## glutamine--tRNA ligase (P0510F03.13-1), Oryza sativa

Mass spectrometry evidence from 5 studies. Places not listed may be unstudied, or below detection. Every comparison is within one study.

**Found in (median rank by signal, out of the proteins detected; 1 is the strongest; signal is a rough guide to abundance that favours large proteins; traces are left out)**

• seed — #700 of 6000 (1 study)
• leaf — #1100 of 7500 (3 studies, 980 to 3300)
• seedling — #850 of 4200 (1 study)
• cultured cells — #1300 of 1900 (1 study)

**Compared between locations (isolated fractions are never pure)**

• seed vs leaf — Oryza sativa — 2.2-fold higher (n=3)